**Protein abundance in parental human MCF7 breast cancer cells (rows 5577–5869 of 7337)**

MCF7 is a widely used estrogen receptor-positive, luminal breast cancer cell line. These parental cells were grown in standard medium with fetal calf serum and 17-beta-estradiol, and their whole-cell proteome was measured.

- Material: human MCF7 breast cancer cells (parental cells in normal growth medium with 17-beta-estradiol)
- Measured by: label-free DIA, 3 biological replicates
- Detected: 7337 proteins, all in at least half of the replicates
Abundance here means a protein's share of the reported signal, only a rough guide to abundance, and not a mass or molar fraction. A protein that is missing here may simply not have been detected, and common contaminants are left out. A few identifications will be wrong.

rank	gene	accession	protein name	abundance (ppm)	seen in
5577	OGFOD2	Q6N063	2-oxoglutarate and iron-dependent oxygenase domain-containing protein 2	7.4	3/3
5578	KLHL22	Q53GT1	Kelch-like protein 22	7.4	3/3
5579	RRP36	Q96EU6	Ribosomal RNA processing protein 36 homolog	7.4	3/3
5580	EAF1	Q96JC9	ELL-associated factor 1	7.4	3/3
5581	PDPK1	O15530	3-phosphoinositide-dependent protein kinase 1	7.4	3/3
5582	FDX2	Q6P4F2	Ferredoxin-2, mitochondrial	7.4	3/3
5583	ARID4A	P29374	AT-rich interactive domain-containing protein 4A	7.4	3/3
5584	MON1B	Q7L1V2	Vacuolar fusion protein MON1 homolog B	7.4	3/3
5585	RIOK3	O14730	Serine/threonine-protein kinase RIO3	7.4	3/3
5586	ADNP2	Q6IQ32	Activity-dependent neuroprotector homeobox protein 2	7.4	3/3
5587	ARPIN	Q7Z6K5	Arpin	7.3	3/3
5588	UACA	Q9BZF9	Uveal autoantigen with coiled-coil domains and ankyrin repeats	7.3	3/3
5589	TCF3	P15923	Transcription factor E2-alpha	7.3	3/3
5590	RCCD1	A6NED2	RCC1 domain-containing protein 1	7.3	3/3
5591	FUT8	Q9BYC5	Alpha-(1,6)-fucosyltransferase	7.3	3/3
5592	SPIN1	Q9Y657	Spindlin-1	7.3	3/3
5593	NRM	Q8IXM6	Nurim	7.3	3/3
5594	CNOT6L	Q96LI5	CCR4-NOT transcription complex subunit 6-like	7.3	3/3
5595	GDPGP1	Q6ZNW5	GDP-D-glucose phosphorylase 1	7.3	3/3
5596	OBSL1	O75147	Obscurin-like protein 1	7.3	3/3
5597	TFAP4	Q01664	Transcription factor AP-4	7.3	3/3
5598	MAML1	Q92585	Mastermind-like protein 1	7.3	3/3
5599	UGT8	Q16880	2-hydroxyacylsphingosine 1-beta-galactosyltransferase	7.3	3/3
5600	PHRF1	Q9P1Y6	PHD and RING finger domain-containing protein 1	7.3	3/3
5601	ZC2HC1A	Q96GY0	Zinc finger C2HC domain-containing protein 1A	7.3	3/3
5602	FZD6	O60353	Frizzled-6	7.3	3/3
5603	NUFIP1	Q9UHK0	FMR1-interacting protein NUFIP1	7.3	3/3
5604	ZHX3	Q9H4I2	Zinc fingers and homeoboxes protein 3	7.3	3/3
5605	USP33	Q8TEY7	Ubiquitin carboxyl-terminal hydrolase 33	7.3	3/3
5606	ACADS	P16219	Short-chain specific acyl-CoA dehydrogenase, mitochondrial	7.2	3/3
5607	ABCA3	Q99758	Phospholipid-transporting ATPase ABCA3	7.2	3/3
5608	KMT2B	Q9UMN6	Histone-lysine N-methyltransferase 2B	7.2	3/3
5609	PIK3R2	O00459	Phosphatidylinositol 3-kinase regulatory subunit beta	7.2	3/3
5610	ARFGEF3	Q5TH69	Brefeldin A-inhibited guanine nucleotide-exchange protein 3	7.2	3/3
5611	SH3BP1	Q9Y3L3	SH3 domain-binding protein 1	7.2	3/3
5612	KDM2B	Q8NHM5	Lysine-specific demethylase 2B	7.2	3/3
5613	EML2	O95834	Echinoderm microtubule-associated protein-like 2	7.2	3/3
5614	ANKRD40	Q6AI12	Ankyrin repeat domain-containing protein 40	7.2	3/3
5615	PDP1	Q9P0J1	[Pyruvate dehydrogenase [acetyl-transferring]]-phosphatase 1, mitochondrial	7.2	3/3
5616	CDT1	Q9H211	DNA replication factor Cdt1	7.2	3/3
5617	SMPDL3B	Q92485	Acid sphingomyelinase-like phosphodiesterase 3b	7.2	3/3
5618	TEDC1	Q86SX3	Tubulin epsilon and delta complex protein 1	7.2	3/3
5619	CUX2	O14529	Homeobox protein cut-like 2	7.2	3/3
5620	KAT5	Q92993	Histone acetyltransferase KAT5	7.2	3/3
5621	ATN1	P54259	Atrophin-1	7.2	3/3
5622	GPAT4	Q86UL3	Glycerol-3-phosphate acyltransferase 4	7.1	3/3
5623	KNL1	Q8NG31	Outer kinetochore KNL1 complex subunit KNL1	7.1	3/3
5624	NQO2	P16083	Ribosyldihydronicotinamide dehydrogenase [quinone]	7.1	3/3
5625	ADD3	Q9UEY8	Gamma-adducin	7.1	3/3
5626	ANKRD54	Q6NXT1	Ankyrin repeat domain-containing protein 54	7.1	3/3
5627	KLF16	Q9BXK1	Krueppel-like factor 16	7.1	3/3
5628	ZNF830	Q96NB3	Zinc finger protein 830	7.1	3/3
5629	PRR14	Q9BWN1	Proline-rich protein 14	7.1	3/3
5630	MAGED1	Q9Y5V3	Melanoma-associated antigen D1	7.1	3/3
5631	MALT1	Q9UDY8	Mucosa-associated lymphoid tissue lymphoma translocation protein 1	7.1	3/3
5632	THEM4	Q5T1C6	Acyl-coenzyme A thioesterase THEM4	7.1	3/3
5633	CCDC32	Q9BV29	Coiled-coil domain-containing protein 32	7.1	3/3
5634	MAPKAPK3	Q16644	MAP kinase-activated protein kinase 3	7.1	3/3
5635	LTBR	P36941	Tumor necrosis factor receptor superfamily member 3	7.1	3/3
5636	RNF123	Q5XPI4	E3 ubiquitin-protein ligase RNF123	7.1	3/3
5637	PYGL	P06737	Glycogen phosphorylase, liver form	7.1	3/3
5638	NOS1AP	O75052	Carboxyl-terminal PDZ ligand of neuronal nitric oxide synthase protein	7	3/3
5639	NDUFAF8	A1L188	NADH dehydrogenase [ubiquinone] 1 alpha subcomplex assembly factor 8	7	3/3
5640	NLRX1	Q86UT6	NLR family member X1	7	3/3
5641	TMEM102	Q8N9M5	Transmembrane protein 102	7	3/3
5642	PPFIA3	O75145	Liprin-alpha-3	7	3/3
5643	SDCBP	O00560	Syntenin-1	7	3/3
5644	ROBO1	Q9Y6N7	Roundabout homolog 1	7	3/3
5645	PTP4A1	Q93096	Protein tyrosine phosphatase type IVA 1	7	3/3
5646	VPS26C	O14972	Vacuolar protein sorting-associated protein 26C	7	3/3
5647	IRAK4	Q9NWZ3	Interleukin-1 receptor-associated kinase 4	7	3/3
5648	TMUB1	Q9BVT8	Transmembrane and ubiquitin-like domain-containing protein 1	7	3/3
5649	CHSY1	Q86X52	Chondroitin sulfate synthase 1	7	3/3
5650	UBE2F	Q969M7	NEDD8-conjugating enzyme UBE2F	7	3/3
5651	SLC35B1	P78383	Solute carrier family 35 member B1	7	3/3
5652	SLC25A25	Q6KCM7	Mitochondrial adenyl nucleotide antiporter SLC25A25	7	3/3
5653	FBXO3	Q9UK99	F-box only protein 3	7	3/3
5654	FAM241A	Q8N8J7	Uncharacterized protein FAM241A	7	3/3
5655	ARHGAP10	A1A4S6	Rho GTPase-activating protein 10	7	3/3
5656	CLASRP	Q8N2M8	CLK4-associating serine/arginine rich protein	6.9	3/3
5657	ITFG2	Q969R8	KICSTOR complex protein ITFG2	6.9	3/3
5658	RAB2B	Q8WUD1	Ras-related protein Rab-2B	6.9	3/3
5659	BARD1	Q99728	BRCA1-associated RING domain protein 1	6.9	3/3
5660	SLC39A6	Q13433	Zinc transporter ZIP6	6.9	3/3
5661	GDPD3	Q7L5L3	Lysophospholipase D GDPD3	6.9	3/3
5662	PARP10	Q53GL7	Protein mono-ADP-ribosyltransferase PARP10	6.9	3/3
5663	MICALL2	Q8IY33	MICAL-like protein 2	6.9	3/3
5664	TENT4B	Q8NDF8	Terminal nucleotidyltransferase 4B	6.9	3/3
5665	WDR24	Q96S15	GATOR2 complex protein WDR24	6.9	3/3
5666	TMEM168	Q9H0V1	Transmembrane protein 168	6.9	3/3
5667	XYLB	O75191	Xylulose kinase	6.9	3/3
5668	DDA1	Q9BW61	DET1- and DDB1-associated protein 1	6.9	3/3
5669	AMBRA1	Q9C0C7	Activating molecule in BECN1-regulated autophagy protein 1	6.9	3/3
5670	CHPT1	Q8WUD6	Cholinephosphotransferase 1	6.9	3/3
5671	DENND2D	Q9H6A0	DENN domain-containing protein 2D	6.9	3/3
5672	ZNF143	P52747	Zinc finger protein 143	6.8	3/3
5673	FIGNL1	Q6PIW4	Fidgetin-like protein 1	6.8	3/3
5674	PACSIN1	Q9BY11	Protein kinase C and casein kinase substrate in neurons protein 1	6.8	3/3
5675	BIRC5	O15392	Baculoviral IAP repeat-containing protein 5	6.8	3/3
5676	SETD2	Q9BYW2	Histone-lysine N-methyltransferase SETD2	6.8	3/3
5677	CTNND2	Q9UQB3	Catenin delta-2	6.8	3/3
5678	C18orf21	Q32NC0	UPF0711 protein C18orf21	6.8	3/3
5679	MZT2A	Q6P582	Mitotic-spindle organizing protein 2A	6.8	3/3
5680	YIF1B	Q5BJH7	Protein YIF1B	6.8	3/3
5681	RALBP1	Q15311	RalA-binding protein 1	6.8	3/3
5682	RXRB	P28702	Retinoic acid receptor RXR-beta	6.8	3/3
5683	CWF19L2	Q2TBE0	CWF19-like protein 2	6.8	3/3
5684	SIRT3	Q9NTG7	NAD-dependent protein deacetylase sirtuin-3, mitochondrial	6.8	3/3
5685	RTEL1	Q9NZ71	Regulator of telomere elongation helicase 1	6.7	3/3
5686	AP5M1	Q9H0R1	AP-5 complex subunit mu-1	6.7	3/3
5687	CLN5	O75503	Bis(monoacylglycero)phosphate synthase CLN5	6.7	3/3
5688	GUF1	Q8N442	Translation factor GUF1, mitochondrial	6.7	3/3
5689	ATG101	Q9BSB4	Autophagy-related protein 101	6.7	3/3
5690	FOXA1	P55317	Hepatocyte nuclear factor 3-alpha	6.7	3/3
5691	EIF4EBP2	Q13542	Eukaryotic translation initiation factor 4E-binding protein 2	6.7	3/3
5692	SLC25A17	O43808	Peroxisomal membrane protein PMP34	6.7	3/3
5693	SERPINF1	P36955	Pigment epithelium-derived factor	6.7	3/3
5694	CCDC50	Q8IVM0	Coiled-coil domain-containing protein 50	6.7	3/3
5695	LARP1B	Q659C4	La-related protein 1B	6.7	3/3
5696	ATP6V1B1	P15313	V-type proton ATPase subunit B, kidney isoform	6.7	3/3
5697	ACAD10	Q6JQN1	Acyl-CoA dehydrogenase family member 10	6.7	3/3
5698	ICA1	Q05084	Islet cell autoantigen 1	6.7	3/3
5699	VEZT	Q9HBM0	Vezatin	6.7	3/3
5700	CDK8	P49336	Cyclin-dependent kinase 8	6.7	3/3
5701	TRAF6	Q9Y4K3	TNF receptor-associated factor 6	6.7	3/3
5702	STBD1	O95210	Starch-binding domain-containing protein 1	6.7	3/3
5703	AGO1	Q9UL18	Protein argonaute-1	6.7	3/3
5704	MEX3A	A1L020	RNA-binding protein MEX3A	6.7	3/3
5705	SP2	Q02086	Transcription factor Sp2	6.6	3/3
5706	DIP2C	Q9Y2E4	Disco-interacting protein 2 homolog C	6.6	3/3
5707	CLK2	P49760	Dual specificity protein kinase CLK2	6.6	3/3
5708	TTC7A	Q9ULT0	Tetratricopeptide repeat protein 7A	6.6	3/3
5709	TSPAN15	O95858	Tetraspanin-15	6.6	3/3
5710	CDK18	Q07002	Cyclin-dependent kinase 18	6.6	3/3
5711	AMMECR1	Q9Y4X0	Nuclear protein AMMECR1	6.6	3/3
5712	SIGMAR1	Q99720	Sigma non-opioid intracellular receptor 1	6.6	3/3
5713	FEZ2	Q9UHY8	Fasciculation and elongation protein zeta-2	6.6	3/3
5714	TARS3	A2RTX5	Threonine--tRNA ligase 2, cytoplasmic	6.6	3/3
5715	CENPU	Q71F23	Centromere protein U	6.6	3/3
5716	ZNF48	Q96MX3	Zinc finger protein 48	6.6	3/3
5717	AMD1	P17707	S-adenosylmethionine decarboxylase proenzyme	6.6	3/3
5718	CDC45	O75419	Cell division control protein 45 homolog	6.6	3/3
5719	ING2	Q9H160	Inhibitor of growth protein 2	6.6	3/3
5720	L3HYPDH	Q96EM0	Trans-3-hydroxy-L-proline dehydratase	6.6	3/3
5721	EEIG2	Q5T8I3	EEIG family member 2	6.6	3/3
5722	DESI1	Q6ICB0	Desumoylating isopeptidase 1	6.6	3/3
5723	QPCTL	Q9NXS2	Glutaminyl-peptide cyclotransferase-like protein	6.6	3/3
5724	TANGO2	Q6ICL3	Transport and Golgi organization protein 2 homolog	6.5	3/3
5725	PPP1R12C	Q9BZL4	Protein phosphatase 1 regulatory subunit 12C	6.5	3/3
5726	STYX	Q8WUJ0	Serine/threonine/tyrosine-interacting protein	6.5	3/3
5727	CNPY4	Q8N129	Protein canopy homolog 4	6.5	3/3
5728	TTC17	Q96AE7	Tetratricopeptide repeat protein 17	6.5	3/3
5729	ZMYM1	Q5SVZ6	Zinc finger MYM-type protein 1	6.5	3/3
5730	MAP2K6	P52564	Dual specificity mitogen-activated protein kinase kinase 6	6.5	3/3
5731	ZFAND5	O76080	AN1-type zinc finger protein 5	6.5	3/3
5732	SKA2	Q8WVK7	Spindle and kinetochore-associated protein 2	6.5	3/3
5733	GNPTG	Q9UJJ9	N-acetylglucosamine-1-phosphotransferase subunit gamma	6.5	3/3
5734	MSL1	Q68DK7	Male-specific lethal 1 homolog	6.5	3/3
5735	POLR3G	O15318	DNA-directed RNA polymerase III subunit RPC7	6.5	3/3
5736	GDAP1	Q8TB36	Ganglioside-induced differentiation-associated protein 1	6.5	3/3
5737	MCUB	Q9NWR8	Calcium uniporter regulatory subunit MCUb, mitochondrial	6.5	3/3
5738	TNK1	Q13470	Non-receptor tyrosine-protein kinase TNK1	6.5	3/3
5739	FSAF1	Q8NDD1	40S small subunit processome assembly factor 1	6.5	3/3
5740	IRAK1	P51617	Interleukin-1 receptor-associated kinase 1	6.5	3/3
5741	PRKCZ	Q05513	Protein kinase C zeta type	6.4	3/3
5742	TBC1D1	Q86TI0	TBC1 domain family member 1	6.4	3/3
5743	KHDC4	Q7Z7F0	KH homology domain-containing protein 4	6.4	3/3
5744	AGPAT1	Q99943	1-acyl-sn-glycerol-3-phosphate acyltransferase alpha	6.4	3/3
5745	CTDSP1	Q9GZU7	Carboxy-terminal domain RNA polymerase II polypeptide A small phosphatase 1	6.4	3/3
5746	ZER1	Q7Z7L7	Protein zer-1 homolog	6.4	3/3
5747	PRR12	Q9ULL5	Proline-rich protein 12	6.4	3/3
5748	SMYD2	Q9NRG4	N-lysine methyltransferase SMYD2	6.4	3/3
5749	RBL1	P28749	Retinoblastoma-like protein 1	6.4	3/3
5750	ARHGEF10L	Q9HCE6	Rho guanine nucleotide exchange factor 10-like protein	6.4	3/3
5751	LRRC8E	Q6NSJ5	Volume-regulated anion channel subunit LRRC8E	6.4	3/3
5752	ZNF384	Q8TF68	Zinc finger protein 384	6.4	3/3
5753	ARHGAP27	Q6ZUM4	Rho GTPase-activating protein 27	6.4	3/3
5754	PI4K2B	Q8TCG2	Phosphatidylinositol 4-kinase type 2-beta	6.4	3/3
5755	RBM15B	Q8NDT2	Putative RNA-binding protein 15B	6.4	3/3
5756	C18orf32	Q8TCD1	UPF0729 protein C18orf32	6.4	3/3
5757	TRPC4AP	Q8TEL6	Short transient receptor potential channel 4-associated protein	6.4	3/3
5758	IRF2	P14316	Interferon regulatory factor 2	6.4	3/3
5759	CCM2	Q9BSQ5	Cerebral cavernous malformations 2 protein	6.4	3/3
5760	PARP16	Q8N5Y8	Protein mono-ADP-ribosyltransferase PARP16	6.4	3/3
5761	IMPACT	Q9P2X3	Protein IMPACT	6.4	3/3
5762	DHX34	Q14147	Probable ATP-dependent RNA helicase DHX34	6.4	3/3
5763	KANSL3	Q9P2N6	KAT8 regulatory NSL complex subunit 3	6.4	3/3
5764	SLC11A2	P49281	Natural resistance-associated macrophage protein 2	6.4	3/3
5765	NEDD4L	Q96PU5	E3 ubiquitin-protein ligase NEDD4-like	6.4	3/3
5766	EPHA4	P54764	Ephrin type-A receptor 4	6.4	3/3
5767	NOMO2	Q5JPE7	BOS complex subunit NOMO2	6.3	3/3
5768	SLIT1	O75093	Slit homolog 1 protein	6.3	3/3
5769	PIAS3	Q9Y6X2	E3 SUMO-protein ligase PIAS3	6.3	3/3
5770	SNAPC4	Q5SXM2	snRNA-activating protein complex subunit 4	6.3	3/3
5771	YAE1	Q9NRH1	Protein YAE1 homolog	6.3	3/3
5772	ABLIM1	O14639	Actin-binding LIM protein 1	6.3	3/3
5773	AP3M2	P53677	AP-3 complex subunit mu-2	6.3	3/3
5774	LRCH4	O75427	Leucine-rich repeat and calponin homology domain-containing protein 4	6.3	3/3
5775	LDAF1	Q96B96	Lipid droplet assembly factor 1	6.3	3/3
5776	SLC30A9	Q6PML9	Proton-coupled zinc antiporter SLC30A9, mitochondrial	6.3	3/3
5777	TSC1	Q92574	Hamartin	6.3	3/3
5778	GALNT12	Q8IXK2	Polypeptide N-acetylgalactosaminyltransferase 12	6.3	3/3
5779	NSMCE3	Q96MG7	Non-structural maintenance of chromosomes element 3 homolog	6.3	3/3
5780	PAPOLG	Q9BWT3	Poly(A) polymerase gamma	6.3	3/3
5781	UNK	Q9C0B0	RING finger protein unkempt homolog	6.3	3/3
5782	SYNJ1	O43426	Synaptojanin-1	6.3	3/3
5783	SMDT1	Q9H4I9	Essential MCU regulator, mitochondrial	6.3	3/3
5784	ADGRE5	P48960	Adhesion G protein-coupled receptor E5	6.3	3/3
5785	ADAP1	O75689	Arf-GAP with dual PH domain-containing protein 1	6.3	3/3
5786	ALKBH1	Q13686	Nucleic acid dioxygenase ALKBH1	6.3	3/3
5787	SHQ1	Q6PI26	Protein SHQ1 homolog	6.3	3/3
5788	MGAT4B	Q9UQ53	Alpha-1,3-mannosyl-glycoprotein 4-beta-N-acetylglucosaminyltransferase B	6.3	3/3
5789	VARS2	Q5ST30	Valine--tRNA ligase, mitochondrial	6.3	3/3
5790	SYNGR1	O43759	Synaptogyrin-1	6.3	2/3
5791	VASN	Q6EMK4	Vasorin	6.2	3/3
5792	MYH11	P35749	Myosin-11	6.2	3/3
5793	MTSS2	Q765P7	Protein MTSS 2	6.2	3/3
5794	BRMS1L	Q5PSV4	Breast cancer metastasis-suppressor 1-like protein	6.2	2/3
5795	RAPGEF6	Q8TEU7	Rap guanine nucleotide exchange factor 6	6.2	3/3
5796	MTMR3	Q13615	Phosphatidylinositol-3,5-bisphosphate 3-phosphatase MTMR3	6.2	3/3
5797	SLC9A1	P19634	Sodium/hydrogen exchanger 1	6.2	3/3
5798	UQCC4	Q4G0I0	Ubiquinol-cytochrome c reductase complex assembly factor 4	6.2	3/3
5799	PCGF6	Q9BYE7	Polycomb group RING finger protein 6	6.2	3/3
5800	ENPP4	Q9Y6X5	Bis(5'-adenosyl)-triphosphatase ENPP4	6.2	3/3
5801	KIDINS220	Q9ULH0	Kinase D-interacting substrate of 220 kDa	6.2	3/3
5802	PCTP	Q9UKL6	Phosphatidylcholine transfer protein	6.2	3/3
5803	ITPKC	Q96DU7	Inositol-trisphosphate 3-kinase C	6.2	3/3
5804	KIAA0930	Q6ICG6	Uncharacterized protein KIAA0930	6.2	3/3
5805	BGN	P21810	Biglycan	6.2	3/3
5806	CPTP	Q5TA50	Ceramide-1-phosphate transfer protein	6.2	3/3
5807	ATG2B	Q96BY7	Autophagy-related protein 2 homolog B	6.2	3/3
5808	SYTL5	Q8TDW5	Synaptotagmin-like protein 5	6.2	3/3
5809	NCOA6	Q14686	Nuclear receptor coactivator 6	6.2	3/3
5810	RNF34	Q969K3	E3 ubiquitin-protein ligase RNF34	6.2	3/3
5811	DNALI1	O14645	Axonemal dynein light intermediate polypeptide 1	6.2	3/3
5812	TMEM230	Q96A57	Transmembrane protein 230	6.2	3/3
5813	GGT6	Q6P531	Glutathione hydrolase 6	6.2	3/3
5814	LRRC8A	Q8IWT6	Volume-regulated anion channel subunit LRRC8A	6.2	3/3
5815	EIF2AK4	Q9P2K8	eIF-2-alpha kinase GCN2	6.1	3/3
5816	MGP	P08493	Matrix Gla protein	6.1	3/3
5817	MLLT11	Q13015	Protein AF1q	6.1	3/3
5818	MED28	Q9H204	Mediator of RNA polymerase II transcription subunit 28	6.1	3/3
5819	HOMEZ	Q8IX15	Homeobox and leucine zipper protein Homez	6.1	3/3
5820	TGFB1	P01137	Transforming growth factor beta-1 proprotein	6.1	3/3
5821	ERG28	Q9UKR5	Ergosterol biosynthetic protein 28 homolog	6.1	3/3
5822	QSER1	Q2KHR3	Glutamine and serine-rich protein 1	6.1	3/3
5823	RAVER2	Q9HCJ3	Ribonucleoprotein PTB-binding 2	6.1	3/3
5824	ASXL2	Q76L83	Putative Polycomb group protein ASXL2	6.1	3/3
5825	ARHGAP32	A7KAX9	Rho GTPase-activating protein 32	6.1	3/3
5826	MANEAL	Q5VSG8	Glycoprotein endo-alpha-1,2-mannosidase-like protein	6.1	3/3
5827	FBXW11	Q9UKB1	F-box/WD repeat-containing protein 11	6.1	3/3
5828	C7orf25	Q9BPX7	UPF0415 protein C7orf25	6.1	3/3
5829	CRLF3	Q8IUI8	Cytokine receptor-like factor 3	6.1	3/3
5830	OTOF	Q9HC10	Otoferlin	6.1	2/3
5831	TRIT1	Q9H3H1	tRNA dimethylallyltransferase	6.1	3/3
5832	C9orf40	Q8IXQ3	Uncharacterized protein C9orf40	6.1	3/3
5833	RNF115	Q9Y4L5	E3 ubiquitin-protein ligase RNF115	6.1	3/3
5834	KLHDC2	Q9Y2U9	Kelch domain-containing protein 2	6.1	3/3
5835	ID1	P41134	DNA-binding protein inhibitor ID-1	6.1	3/3
5836	MAP3K20	Q9NYL2	Mitogen-activated protein kinase kinase kinase 20	6.1	3/3
5837	GCH1	P30793	GTP cyclohydrolase 1	6.1	3/3
5838	TMEM68	Q96MH6	DGAT1/2-independent enzyme synthesizing storage lipids	6	3/3
5839	FARS2	O95363	Phenylalanine--tRNA ligase, mitochondrial	6	3/3
5840	CEMIP2	Q9UHN6	Cell surface hyaluronidase CEMIP2	6	3/3
5841	SPIRE1	Q08AE8	Protein spire homolog 1	6	3/3
5842	TRIOBP	Q9H2D6	TRIO and F-actin-binding protein	6	3/3
5843	EXT2	Q93063	Exostosin-2	6	3/3
5844	RWDD2B	P57060	RWD domain-containing protein 2B	6	3/3
5845	ZBTB1	Q9Y2K1	Zinc finger and BTB domain-containing protein 1	6	3/3
5846	CDCA2	Q69YH5	Cell division cycle-associated protein 2	6	3/3
5847	TMEM63B	Q5T3F8	Mechanosensitive cation channel TMEM63B	6	3/3
5848	KCMF1	Q9P0J7	E3 ubiquitin-protein ligase KCMF1	6	3/3
5849	GNPAT	O15228	Dihydroxyacetone phosphate acyltransferase	6	3/3
5850	ORC6	Q9Y5N6	Origin recognition complex subunit 6	6	3/3
5851	EIF1B	O60739	Eukaryotic translation initiation factor 1b	6	3/3
5852	DOCK6	Q96HP0	Dedicator of cytokinesis protein 6	6	3/3
5853	MTIF3	Q9H2K0	Translation initiation factor IF-3, mitochondrial	6	3/3
5854	MCM10	Q7L590	Protein MCM10 homolog	6	3/3
5855	MAGI3	Q5TCQ9	Membrane-associated guanylate kinase, WW and PDZ domain-containing protein 3	6	3/3
5856	MANBA	O00462	Beta-mannosidase	6	3/3
5857	FNDC3B	Q53EP0	Fibronectin type III domain-containing protein 3B	6	3/3
5858	FOXP4	Q8IVH2	Forkhead box protein P4	6	3/3
5859	SAP30L	Q9HAJ7	Histone deacetylase complex subunit SAP30L	6	3/3
5860	UQCC5	Q8WVI0	Ubiquinol-cytochrome c reductase complex assembly factor 5	6	3/3
5861	CROT	Q9UKG9	Peroxisomal carnitine O-octanoyltransferase	6	3/3
5862	ZFHX3	Q15911	Zinc finger homeobox protein 3	6	3/3
5863	VHL	P40337	von Hippel-Lindau disease tumor suppressor	5.9	3/3
5864	AEBP2	Q6ZN18	Zinc finger protein AEBP2	5.9	3/3
5865	WASHC2C	Q9Y4E1	WASH complex subunit 2C	5.9	3/3
5866	OTUD5	Q96G74	OTU domain-containing protein 5	5.9	3/3
5867	TAP2	Q03519	Antigen peptide transporter 2	5.9	3/3
5868	GRAMD1A	Q96CP6	Protein Aster-A	5.9	3/3
5869	TMEM263	Q8WUH6	Transmembrane protein 263	5.9	3/3